== Bos taurus TUBB6 (Tubulin beta-6 chain) ==

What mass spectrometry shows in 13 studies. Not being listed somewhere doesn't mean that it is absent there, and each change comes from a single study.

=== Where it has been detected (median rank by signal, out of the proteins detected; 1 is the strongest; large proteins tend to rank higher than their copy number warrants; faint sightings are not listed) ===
- myoblasts [#46 of 4800 (1 study)]
- granulosa cells [#360 of 4100 (1 study)]
- corpus luteum [#310 of 1700 (1 study)]
- anterior pituitary [#920 of 3800 (1 study)]
- MDBK cells [#930 of 3100 (1 study)]
- MDBK cells (Bos taurus with Caprine alphaherpesvirus 1) [#940 of 3100 (1 study)]
- rumen epithelium [#960 of 3000 (1 study)]
- endometrial epithelial cells [#870 of 1700 (1 study)]
- cumulus cells [#1100 of 2100 (1 study)]
- testis [#1600 of 4400 (1 study)]
- kidney [#1900 of 5200 (1 study)]
- sperm [#1100 of 1700 (1 study)]

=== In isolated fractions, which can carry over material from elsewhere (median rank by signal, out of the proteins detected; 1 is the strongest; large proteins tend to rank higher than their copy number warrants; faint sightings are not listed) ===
- oviduct, decellularized extracellular matrix [#60 of 2500 (1 study)]
- endometrium, decellularized extracellular matrix [#60 of 1900 (1 study)]
- ovarian cortex, decellularized extracellular matrix [#60 of 1900 (1 study)]
- ovarian medulla, decellularized extracellular matrix [#92 of 2200 (1 study)]

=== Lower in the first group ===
- corpus luteum of German Fleckvieh dairy cows | estrous cycle day 8-12 vs day 5-7 | 2-fold (n=8)
- small extracellular vesicles isolated by ultracentrifugation from foetal bovine serum | heat inactivation after EV depletion vs no heat inactivation | 2-fold (n=3)

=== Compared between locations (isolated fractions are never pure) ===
- Bos taurus decellularized extracellular matrix | ovarian cortex vs ovarian medulla | 1.7-fold higher (n=10)